# Effect of rapamycin on the APEX2-GRASP55 proximity proteome in human WI-26 lung fibroblasts

GRASP55 (GORASP2) normally sits at the Golgi, and the study proposes that mTORC1 phosphorylation keeps it there, so that inhibiting mTORC1 moves it towards autophagosome and multivesicular body membranes. WI-26 fibroblasts expressing APEX2-tagged GRASP55 were treated with rapamycin or DMSO vehicle, and proteins near the fusion were biotinylated, captured on streptavidin and compared between the two treatments.

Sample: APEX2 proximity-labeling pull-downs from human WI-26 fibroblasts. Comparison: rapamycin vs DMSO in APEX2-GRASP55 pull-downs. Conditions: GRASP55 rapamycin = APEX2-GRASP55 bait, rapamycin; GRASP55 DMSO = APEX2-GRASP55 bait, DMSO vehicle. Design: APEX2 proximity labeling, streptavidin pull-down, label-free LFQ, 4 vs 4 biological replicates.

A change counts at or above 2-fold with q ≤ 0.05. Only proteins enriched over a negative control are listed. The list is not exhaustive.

Of 1390 proteins tested, none was higher and 7 lower in “GRASP55 rapamycin” than in “GRASP55 DMSO”.

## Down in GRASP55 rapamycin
Gene	Protein id	Factor	Replicates agreeing
PRRC1	Q96M27	2.9×	4/4
SEC23IP	Q9Y6Y8	2.7×	4/4
USO1	O60763	2.6×	4/4
SEC31A	O94979	2.5×	4/4
TMF1	P82094	2.5×	4/4
COPG1	Q9Y678	2.3×	4/4
COPB1	P53618	2×	4/4

The proteins that decrease include early secretory pathway components that are normally near GRASP55, such as p115 (USO1), TMF1, SEC23IP, SEC31A and the coatomer subunits COPG1 and COPB1. This is consistent with GRASP55 moving away from the ER–Golgi interface when mTORC1 is inhibited. The bait itself was also somewhat lower in the rapamycin samples, which may account for part of the decrease.